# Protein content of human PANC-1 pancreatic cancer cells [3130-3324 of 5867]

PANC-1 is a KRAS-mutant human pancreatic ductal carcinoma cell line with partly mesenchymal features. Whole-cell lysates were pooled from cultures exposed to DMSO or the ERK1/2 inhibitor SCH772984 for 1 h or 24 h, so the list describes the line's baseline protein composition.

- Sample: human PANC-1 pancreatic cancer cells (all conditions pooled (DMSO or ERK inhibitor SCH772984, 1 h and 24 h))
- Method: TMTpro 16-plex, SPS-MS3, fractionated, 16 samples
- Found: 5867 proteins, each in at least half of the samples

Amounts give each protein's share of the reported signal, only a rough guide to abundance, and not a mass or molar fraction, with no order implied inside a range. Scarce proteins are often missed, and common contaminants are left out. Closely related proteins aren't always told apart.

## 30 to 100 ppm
AAGAB; ABCC3; ABCD1; ABHD12; AKT1; ANKMY2; ARHGAP12; ARHGEF11; ARL8A; ARMC1; ARMH3; AS3MT; ATAD2; BABAM1; BAZ2A; BPTF; BRK1; BUB1; C2orf49; CASP3; CCDC134; CCM2; CD151; CD47.
CD99L2; CEP43; CLMN; CNOT2; CNOT3; COASY; COG7; COMMD9; CTTNBP2NL; CYB5A; DCUN1D5; DDI2; DHODH; DHRS7B; DLG5; DTNB; EED; EEF1AKMT2; EOGT; EPB41; EPB41L5; EPG5; EPHB4; EXOC6.
FAM83D; FANCD2; FNBP4; FTO; GATC; GNA13; GPAA1; HECTD4; INTS14; INTS4; IRF2BP1; ISCU; JMJD1C; KEAP1; L2HGDH; LMF2; MAGT1; MCCC1; MEAF6; METTL2B; MGME1; MIER1; MIPEP; MLLT1.
MORC2; MORF4L1; MPDU1; MPZL1; MRPL42; MRPL50; MRPL53; MRPS10; MRPS7; MT1E; MTFR1; MYADM; NCAPD3; NDUFS6; NDUFS8; NECTIN2; NEXN; NOP9; NVL; OPLAH; OSGEP; OTUD4; PACS1; PARG.
PARVB; PCLAF; PLBD2; POLR1F; PPP1R11; PTPRJ; QSOX1; RAB22A; RAB3D; RB1CC1; RBM33; REPIN1; REPS1; RIPK2; RPTOR; RSRC1; SAAL1; SCD; SDF2L1; SEL1L; SF3B4; SH3BGR; SHOC2; SIPA1.
SLC25A20; SLU7; SMAP1; SNX12; SPOUT1; SREK1; STRBP; STXBP5; SYNRG; TARBP1; TBC1D13; TDRKH; TFB1M; TIMM10; TMEM14C; TMEM165; TMEM30A; TMTC3; TOX4; TRIT1; UAP1L1; UBE2Q1; UCK2; UFC1.
URB2; USP34; VKORC1L1; VPS26B; WARS2; WDR6; WDR74; XYLB; ZBTB8OS; ZNF281; ZNF330; ZNF593.

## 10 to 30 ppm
ATG5; ATP2B1; ATP6V1G1; ATPAF1; CCDC91; CDCA5; CHEK2; CNOT11; COA7; CREBBP; DDX31; DUSP23; EMC4; FMNL2; GGA3; GM2A; GPALPP1; GSTT1; KIDINS220; KNL1; LCMT1; MED14; MEMO1; MYCBP; NDUFA3; NDUFAF2.
NKTR; PPM1F; PRKACB; RIPK4; RP2; SNRPD1; SP3; SRC; TCAF1; TLE1; TP53I11; UBE2D3/UBE2D2; VPS4B.